Title: VSIG2 – V-set and immunoglobulin domain-containing protein 2 in Homo sapiens

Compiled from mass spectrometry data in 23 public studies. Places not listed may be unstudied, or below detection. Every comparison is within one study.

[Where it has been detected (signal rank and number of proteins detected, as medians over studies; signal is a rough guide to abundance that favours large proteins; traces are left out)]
* HT-29 cells  #1800 of 9400 (2 studies, 1300 to 2300)
* metastatic pancreatic ductal adenocarcinoma tumor  #1700 of 7000 (1 study)
* colon goblet cells  #1800 of 6800 (1 study)
* bronchoalveolar lavage fluid  #1100 of 2000 (1 study)
* urine  #1300 of 2400 (2 studies, 1200 to 1400)
* OE19 cells  #1700 of 3200 (1 study)
* colon  #2400 of 4300 (2 studies, 2100 to 2800)
* esophagus  #3100 of 5900 (2 studies, 2500 to 3700)
* colon mucosa  #2700 of 4200 (1 study)
* pancreas  #3500 of 6200 (1 study)
* transplanted colon organoids  #3600 of 6700 (1 study)
* urinary bladder  #3000 of 4600 (1 study)
* colon organoids  #4400 of 7400 (1 study)
* colorectal tumor  #5300 of 10000 (1 study)
* H441 cells  #4700 of 7600 (1 study)

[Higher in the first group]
* term vs second trimester gestation — extracellular vesicles isolated from human amniotic fluid — 3.1× (n=6)
* differentiated cells vs stem cells — differentiated epithelial cells of human colon organoids grown in vitro vs stem cells of human colon organoids grown in vitro — 2× (n=3)
* Barrett's esophagus vs normal esophagus — esophageal biopsies from humans — 5.6× (n=5)
* neoplastic parenchyma vs histologically healthy acinar parenchyma — microdissected parenchymal regions of pancreas from pancreatic ductal adenocarcinoma patients — 3.7× (n=9)

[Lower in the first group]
* colon tumour vs non-tumour mucosa — extracellular vesicles isolated from the interstitium of human colon tissue — 8× (n=10)
* colorectal cancer tumor vs adjacent normal tissue — colon tissue from colorectal cancer patients — 2.3× (n=45)
* lung tumor vs normal tumor-adjacent tissue — lung tissue of non-small cell lung cancer patients — 2.9× (n=25)
* squamous cell carcinoma vs adenocarcinoma — early-stage non-small cell lung cancer tumours — 1.7× (n=32)
* large cell carcinoma vs adenocarcinoma — early-stage non-small cell lung cancer tumours — 1.9× (n=22)

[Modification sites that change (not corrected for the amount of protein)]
* S312 phosphorylation (Q96IQ7): lapatinib (24 h) vs DMSO — human OE19 oesophageal adenocarcinoma cells — 1.8× higher (n=3)